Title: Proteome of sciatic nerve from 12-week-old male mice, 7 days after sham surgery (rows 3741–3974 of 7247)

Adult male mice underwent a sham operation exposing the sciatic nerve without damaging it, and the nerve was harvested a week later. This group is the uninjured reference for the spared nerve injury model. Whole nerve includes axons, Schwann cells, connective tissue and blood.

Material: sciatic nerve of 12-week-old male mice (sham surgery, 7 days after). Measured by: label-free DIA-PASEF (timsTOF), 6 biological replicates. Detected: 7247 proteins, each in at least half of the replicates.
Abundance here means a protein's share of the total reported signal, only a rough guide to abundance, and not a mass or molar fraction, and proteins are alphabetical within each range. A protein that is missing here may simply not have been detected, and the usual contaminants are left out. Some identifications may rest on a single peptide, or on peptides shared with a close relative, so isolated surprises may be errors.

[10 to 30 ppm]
Aatk (Serine/threonine-protein kinase LMTK1) [Q80YE4]; Abca5 (Cholesterol transporter ABCA5) [Q8K448]; Abi2 (Abl interactor 2) [P62484]; Adam9 (Disintegrin and metalloproteinase domain-containing protein 9) [Q61072]; Adgre5 (Adhesion G protein-coupled receptor E5) [Q9Z0M6]; Adprs (ADP-ribosylhydrolase ARH3) [Q8CG72]; Ak5 (Adenylate kinase isoenzyme 5) [Q920P5]; Anapc1 (Anaphase-promoting complex subunit 1) [P53995]; Apba1 (Amyloid-beta A4 precursor protein-binding family A member 1) [B2RUJ5]; Apba3 (Amyloid-beta A4 precursor protein-binding family A member 3) [O88888]; Apbb1ip (Amyloid beta A4 precursor protein-binding family B member 1-interacting protein) [Q8R5A3]; Apoc1 (Apolipoprotein C-I) [P34928]; Arfgef2 (Brefeldin A-inhibited guanine nucleotide-exchange protein 2) [A2A5R2].
Arhgap10 (Rho GTPase-activating protein 10) [Q6Y5D8]; Arl2bp (ADP-ribosylation factor-like protein 2-binding protein) [Q9D385]; Asap2 (Arf-GAP with SH3 domain, ANK repeat and PH domain-containing protein 2) [Q7SIG6]; Atp9a (Probable phospholipid-transporting ATPase IIA) [O70228]; Bet1 (BET1 homolog) [O35623]; Bmp1 (Bone morphogenetic protein 1) [P98063]; Capn6 (Calpain-6) [O35646]; Carns1 (Carnosine synthase 1) [Q6ZPS2]; Caskin2 (Caskin-2) [Q8VHK1]; Cc2d1a (Coiled-coil and C2 domain-containing protein 1A) [Q8K1A6]; Cdc16 (Cell division cycle protein 16 homolog) [Q8R349]; Cdc34 (Ubiquitin-conjugating enzyme E2 R1) [Q8CFI2]; Cdr2l (Cerebellar degeneration-related protein 2-like) [A2A6T1].
Cetn2 (Centrin-2) [Q9R1K9]; Cfap20 (Cilia- and flagella-associated protein 20) [Q8BTU1]; Cfap410 (Cilia- and flagella-associated protein 410) [Q8C6G1]; Cfap418 (Cilia- and flagella-associated protein 418) [Q3UJP5]; Chid1 (Chitinase domain-containing protein 1) [Q922Q9]; Chkb (Choline/ethanolamine kinase) [O55229]; Chmp7 (Charged multivesicular body protein 7) [Q8R1T1]; Clns1a (Methylosome subunit pICln) [Q61189]; Cmtr1 (Cap-specific mRNA (nucleoside-2'-O-)-methyltransferase 1) [Q9DBC3]; Cog5 (Conserved oligomeric Golgi complex subunit 5) [Q8C0L8]; Cox7a2 (Cytochrome c oxidase subunit 7A2, mitochondrial) [P48771]; Cpe (Carboxypeptidase E) [Q00493]; Crot (Peroxisomal carnitine O-octanoyltransferase) [Q9DC50].
Crygs (Gamma-crystallin S) [O35486]; Ctcf (Transcriptional repressor CTCF) [Q61164]; Cuedc2 (CUE domain-containing protein 2) [Q9CXX9]; D3Ertd751e (UPF0462 protein C4orf33 homolog) [Q8BGN2]; Dennd4c (DENN domain-containing protein 4C) [A6H8H2]; Dera (Deoxyribose-phosphate aldolase) [Q91YP3]; Derl1 (Derlin-1) [Q99J56]; Dhh (Desert hedgehog protein) [Q61488]; Dis3 (Exosome complex exonuclease RRP44) [Q9CSH3]; Dlg2 (Disks large homolog 2) [Q91XM9]; Dmxl2 (DmX-like protein 2) [Q8BPN8]; Dnajb2 (DnaJ homolog subfamily B member 2) [Q9QYI5]; Dnajb6 (DnaJ homolog subfamily B member 6) [O54946].
Dnajc6/Gak (Auxilin) [Q80TZ3]; Dnajc9 (DnaJ homolog subfamily C member 9) [Q91WN1]; Dtd2 (D-aminoacyl-tRNA deacylase 2) [Q8BHA3]; Efs (Embryonal Fyn-associated substrate) [Q64355]; Ehhadh (Peroxisomal bifunctional enzyme) [Q9DBM2]; Elp2 (Elongator complex protein 2) [Q91WG4]; Exosc8 (Exosome complex component RRP43) [Q9D753]; Fadd (FAS-associated death domain protein) [Q61160]; Fam3c (Protein FAM3C) [Q91VU0]; Fap (Prolyl endopeptidase FAP) [P97321]; Fbxo22 (F-box only protein 22) [Q78JE5]; Fmo5 (Flavin-containing monooxygenase 5) [P97872]; Fndc3a (Fibronectin type-III domain-containing protein 3A) [Q8BX90].
Ggh (Gamma-glutamyl hydrolase) [Q9Z0L8]; Ggps1 (Geranylgeranyl pyrophosphate synthase) [Q9WTN0]; Git2 (ARF GTPase-activating protein GIT2) [Q9JLQ2]; Glrx5 (Glutaredoxin-related protein 5, mitochondrial) [Q80Y14]; Gnpat (Dihydroxyacetone phosphate acyltransferase) [P98192]; Gprc5b (G-protein coupled receptor family C group 5 member B) [Q923Z0]; Grb10 (Growth factor receptor-bound protein 10) [Q60760]; H2-DMa (Class II histocompatibility antigen, M alpha chain) [P28078]; Hectd3 (E3 ubiquitin-protein ligase HECTD3) [Q3U487]; Hmcn2 (Hemicentin-2) [A2AJ76]; Hmgn5 (High mobility group nucleosome-binding domain-containing protein 5) [Q9JL35]; Impact (Protein IMPACT) [O55091]; Inppl1 (Phosphatidylinositol 3,4,5-trisphosphate 5-phosphatase 2) [Q6P549].
Ints2 (Integrator complex subunit 2) [Q80UK8]; Irf3 (Interferon regulatory factor 3) [P70671]; Kbtbd11 (Kelch repeat and BTB domain-containing protein 11) [Q8BNW9]; Kiaa0513 (Uncharacterized protein KIAA0513) [Q8R0A7]; Kpna4 (Importin subunit alpha-3) [O35343]; Lactb (Serine beta-lactamase-like protein LACTB, mitochondrial) [Q9EP89]; Lgalsl (Galectin-related protein) [Q8VED9]; Lrba (Lipopolysaccharide-responsive and beige-like anchor protein) [Q9ESE1]; Lrrc17 (Leucine-rich repeat-containing protein 17) [Q9CXD9]; Lrrc8a (Volume-regulated anion channel subunit LRRC8A) [Q80WG5]; Lrrc8c (Volume-regulated anion channel subunit LRRC8C) [Q8R502]; Lsm6 (U6 snRNA-associated Sm-like protein LSm6) [P62313]; Ly6c1 (Lymphocyte antigen 6C1) [P0CW02].
Lyz1/Lyz2 (Lysozyme C-1) [P17897]; Mal2 (Protein MAL2) [Q8BI08]; Man2b2 (Epididymis-specific alpha-mannosidase) [O54782]; Map2k7 (Dual specificity mitogen-activated protein kinase kinase 7) [Q8CE90]; Mblac2 (Acyl-coenzyme A thioesterase MBLAC2) [Q8BL86]; Mcm4 (DNA replication licensing factor MCM4) [P49717]; Mfn2 (Mitofusin-2) [Q80U63]; Micu2 (Calcium uptake protein 2, mitochondrial) [Q8CD10]; Mmab (Corrinoid adenosyltransferase MMAB) [Q9D273]; Mpzl1 (Myelin protein zero-like protein 1) [Q3TEW6]; Mrpl40 (Large ribosomal subunit protein mL40) [Q9Z2Q5]; Mrps30 (Large ribosomal subunit protein mL65) [Q9D0G0]; Mtfr1l (Mitochondrial fission regulator 1-like) [Q9CWE0].
Mtmr7 (Phosphatidylinositol-3-phosphate phosphatase MTMR7) [Q9Z2C9]; Nadk (NAD kinase) [P58058]; Ncbp1 (Nuclear cap-binding protein subunit 1) [Q3UYV9]; Ncbp3 (Nuclear cap-binding protein subunit 3) [Q8BZR9]; Ncf4 (Neutrophil cytosol factor 4) [P97369]; Nck2 (Cytoplasmic protein NCK2) [O55033]; Nde1 (Nuclear distribution protein nudE homolog 1) [Q9CZA6]; Ndrg3 (Protein NDRG3) [Q9QYF9]; Nfkb2 (Nuclear factor NF-kappa-B p100 subunit) [Q9WTK5]; Ngly1 (Peptide-N(4)-(N-acetyl-beta-glucosaminyl)asparagine amidase) [Q9JI78]; Ngp (Neutrophilic granule protein) [O08692]; Nrbp1 (Nuclear receptor-binding protein) [Q99J45]; Nrp1 (Neuropilin-1) [P97333].
Ntm (Neurotrimin) [Q99PJ0]; Nudt16 (U8 snoRNA-decapping enzyme) [Q6P3D0]; Nudt9 (ADP-ribose pyrophosphatase, mitochondrial) [Q8BVU5]; Nup214 (Nuclear pore complex protein Nup214) [Q80U93]; Osbpl8 (Oxysterol-binding protein-related protein 8) [B9EJ86]; Osgep (tRNA N6-adenosine threonylcarbamoyltransferase) [Q8BWU5]; Palm2; Pawr (PRKC apoptosis WT1 regulator protein) [Q925B0]; Pcbd2 (Pterin-4-alpha-carbinolamine dehydratase 2) [Q9CZL5]; Pctp (Phosphatidylcholine transfer protein) [P53808]; Pdk1 ([Pyruvate dehydrogenase (acetyl-transferring)] kinase isozyme 1, mitochondrial) [Q8BFP9]; Pdpn (Podoplanin) [Q62011]; Pfdn1 (Prefoldin subunit 1) [Q9CWM4].
Pfkfb1/Pfkfb2/Pfkfb4 (6-phosphofructo-2-kinase/fructose-2,6-bisphosphatase 1) [P70266]; Pigs (GPI-anchor transamidase component PIGS) [Q6PD26]; Pigt (GPI-anchor transamidase component PIGT) [Q8BXQ2]; Pkn2 (Serine/threonine-protein kinase N2) [Q8BWW9]; Pla2g7 (Platelet-activating factor acetylhydrolase) [Q60963]; Plcg2 (1-phosphatidylinositol 4,5-bisphosphate phosphodiesterase gamma-2) [Q8CIH5]; Plek (Pleckstrin) [Q9JHK5]; Plscr4 (Phospholipid scramblase 4) [P58196]; Pmpcb (Mitochondrial-processing peptidase subunit beta) [Q9CXT8]; Pofut2 (GDP-fucose protein O-fucosyltransferase 2) [Q8VHI3]; Poglut2 (Protein O-glucosyltransferase 2) [Q9JHP7]; Ppat (Amidophosphoribosyltransferase) [Q8CIH9]; Ppip5k1/Ppip5k2 (Inositol hexakisphosphate and diphosphoinositol-pentakisphosphate kinase 1) [A2ARP1].
Ppp1r11 (E3 ubiquitin-protein ligase PPP1R11) [Q8K1L5]; Ppp1r12c (Protein phosphatase 1 regulatory subunit 12C) [Q3UMT1]; Ppp6r1 (Serine/threonine-protein phosphatase 6 regulatory subunit 1) [Q7TSI3]; Pptc7 (Protein phosphatase PTC7 homolog) [Q6NVE9]; Prorsd1 (Prolyl-tRNA synthetase associated domain-containing protein 1) [Q9D820]; Psme4 (Proteasome activator complex subunit 4) [Q5SSW2]; Ptpn13 (Tyrosine-protein phosphatase non-receptor type 13) [Q64512]; Rab2b (Ras-related protein Rab-2B) [P59279]; Rab9a (Ras-related protein Rab-9A) [Q9R0M6]; Rasa4 (Ras GTPase-activating protein 4) [Q6PFQ7]; Rbm17 (Splicing factor 45) [Q8JZX4]; Rbm25 (RNA-binding protein 25) [B2RY56]; Rdh14 (Retinol dehydrogenase 14) [Q9ERI6].
Rel/Rela (Proto-oncogene c-Rel) [P15307]; Reps2 (RalBP1-associated Eps domain-containing protein 2) [Q80XA6]; Retnla (Resistin-like alpha) [Q9EP95]; Rfc4 (Replication factor C subunit 4) [Q99J62]; Rgs3 (Regulator of G-protein signaling 3) [Q9DC04]; Rps6ka4 (Ribosomal protein S6 kinase alpha-4) [Q9Z2B9]; Rrp1b (Ribosomal RNA processing protein 1 homolog B) [Q91YK2]; Sarm1 (NAD(+) hydrolase SARM1) [Q6PDS3]; Sart1 (U4/U6.U5 tri-snRNP-associated protein 1) [Q9Z315]; Scfd2 (Sec1 family domain-containing protein 2) [Q8BTY8]; Sdf4 (45 kDa calcium-binding protein) [Q61112]; Sdhd (Succinate dehydrogenase [ubiquinone] cytochrome b small subunit, mitochondrial) [Q9CXV1]; Sdr39u1 (Epimerase family protein SDR39U1) [Q5M8N4].
Selenon (Selenoprotein N) [D3Z2R5]; Selenot (Thioredoxin reductase-like selenoprotein T) [P62342]; Sema7a (Semaphorin-7A) [Q9QUR8]; Setd3 (Actin-histidine N-methyltransferase) [Q91WC0]; Sf3b6 (Splicing factor 3B subunit 6) [P59708]; Sfr1 (Swi5-dependent recombination DNA repair protein 1 homolog) [Q8BP27]; Shmt1/Shmt2 (Serine hydroxymethyltransferase, cytosolic) [P50431]; Slc12a9 (Solute carrier family 12 member 9) [Q99MR3]; Slc20a2 (Sodium-dependent phosphate transporter 2) [Q80UP8]; Slc25a46 (Mitochondrial outer membrane protein SLC25A46) [Q9CQS4]; Slc9a6 (Sodium/hydrogen exchanger 6) [A1L3P4]; Slit2 (Slit homolog 2 protein) [Q9R1B9]; Smdt1 (Essential MCU regulator, mitochondrial) [Q9DB10].
Snrnp40 (U5 small nuclear ribonucleoprotein 40 kDa protein) [Q6PE01]; Son (Protein SON) [Q9QX47]; Sos1 (Son of sevenless homolog 1) [Q62245]; Srgap3 (SLIT-ROBO Rho GTPase-activating protein 3) [Q812A2]; Srsf10 (Serine/arginine-rich splicing factor 10) [Q9R0U0]; Ssu72 (RNA polymerase II subunit A C-terminal domain phosphatase SSU72) [Q9CY97]; Stambp (STAM-binding protein) [Q9CQ26]; Stard3nl (STARD3 N-terminal-like protein) [Q9DCI3]; Stbd1 (Starch-binding domain-containing protein 1) [Q8C7E7]; Stx6 (Syntaxin-6) [Q9JKK1]; Suox (Sulfite oxidase, mitochondrial) [Q8R086]; Synj2bp (Synaptojanin-2-binding protein) [Q9D6K5]; Syt11 (Synaptotagmin-11) [Q9R0N3].
Tax1bp1 (Tax1-binding protein 1 homolog) [Q3UKC1]; Tbc1d13 (TBC1 domain family member 13) [Q8R3D1]; Tbc1d22a (TBC1 domain family member 22A) [Q8R5A6]; Tfip11 (Tuftelin-interacting protein 11) [Q9ERA6]; Tgfb1i1 (Transforming growth factor beta-1-induced transcript 1 protein) [Q62219]; Timm29 (Mitochondrial import inner membrane translocase subunit Tim29) [Q8BGX2]; Tlcd3b (Ceramide synthase) [Q7TNV1]; Tm9sf1 (Transmembrane 9 superfamily member 1) [Q9DBU0]; Tmem160 (Transmembrane protein 160) [Q9D938]; Tns2 (Tensin-2) [Q8CGB6]; Top3b (DNA topoisomerase 3-beta-1) [Q9Z321]; Tor3a (Torsin-3A) [Q9ER38]; Trappc11 (Trafficking protein particle complex subunit 11) [B2RXC1].
Trappc2l (Trafficking protein particle complex subunit 2-like protein) [Q9JME7]; Trarg1 (Trafficking regulator of GLUT4 1) [Q8C838]; Trip12 (E3 ubiquitin-protein ligase TRIP12) [G5E870]; Trpv2 (Transient receptor potential cation channel subfamily V member 2) [Q9WTR1]; Tut7 (Terminal uridylyltransferase 7) [Q5BLK4]; Txnrd2 (Thioredoxin reductase 2, mitochondrial) [Q9JLT4]; Ube2e1/Ube2e2/Ube2e3 (Ubiquitin-conjugating enzyme E2 E1) [P52482]; Ube2h (Ubiquitin-conjugating enzyme E2 H) [P62257]; Uevld (Ubiquitin-conjugating enzyme E2 variant 3) [Q3U1V6]; Ufsp2 (Ufm1-specific protease 2) [Q99K23]; Unc119b (Protein unc-119 homolog B) [Q8C4B4]; Unc45a (Protein unc-45 homolog A) [Q99KD5]; Use1 (Vesicle transport protein USE1) [Q9CQ56].
Utp11 (Probable U3 small nucleolar RNA-associated protein 11) [Q9CZJ1]; Vps52 (Vacuolar protein sorting-associated protein 52 homolog) [Q8C754]; Vps53 (Vacuolar protein sorting-associated protein 53 homolog) [Q8CCB4]; Wbp11 (WW domain-binding protein 11) [Q923D5]; Wdr11 (WD repeat-containing protein 11) [Q8K1X1]; Wdr91 (WD repeat-containing protein 91) [Q7TMQ7]; Wwp1 (NEDD4-like E3 ubiquitin-protein ligase WWP1) [Q8BZZ3]; Xrn2 (5'-3' exoribonuclease 2) [Q9DBR1]; Zc3h15 (Zinc finger CCCH domain-containing protein 15) [Q3TIV5]; Zc3hav1 (Zinc finger CCCH-type antiviral protein 1) [Q3UPF5]; Zeb2 (Zinc finger E-box-binding homeobox 2) [Q9R0G7]; Zfr (Zinc finger RNA-binding protein) [O88532]; Znfx1 (NFX1-type zinc finger-containing protein 1) [Q8R151].